LOC101249001 – MD-2-related lipid-recognition domain-containing protein, Solanum lycopersicum

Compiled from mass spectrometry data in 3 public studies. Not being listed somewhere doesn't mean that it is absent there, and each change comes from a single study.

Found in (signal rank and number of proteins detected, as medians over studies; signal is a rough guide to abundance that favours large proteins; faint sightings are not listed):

* stamen | no. 720 of 2100 (1 study)
* leaf | no. 830 of 2100 (1 study)

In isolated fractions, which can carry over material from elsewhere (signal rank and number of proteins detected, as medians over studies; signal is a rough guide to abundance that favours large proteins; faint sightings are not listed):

* phloem exudate | no. 250 of 1900 (1 study)